## Trypanosoma cruzi Tc00.1047053509213.120, Peptidase M20/M25/M40, putative

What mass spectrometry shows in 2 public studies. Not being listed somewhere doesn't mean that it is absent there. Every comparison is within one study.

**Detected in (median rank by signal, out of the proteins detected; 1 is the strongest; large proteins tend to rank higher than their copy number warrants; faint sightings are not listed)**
  trypomastigotes | rank 100 of 3400 (1 study)
  epimastigotes | rank 320 of 7500 (1 study)
  cultured cells | rank 170 of 1900 (1 study)
  cultured cells | rank 430 of 1900 (1 study)